Title: Gallus gallus PARL (Presenilin associated rhomboid like) [F1NUI6]

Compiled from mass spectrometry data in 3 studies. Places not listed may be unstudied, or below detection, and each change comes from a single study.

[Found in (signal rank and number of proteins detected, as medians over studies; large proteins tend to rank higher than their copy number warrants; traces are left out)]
- midbrain  #2900 of 5800 (1 study)
- liver  #3000 of 5300 (1 study)
- brain  #3500 of 6300 (1 study)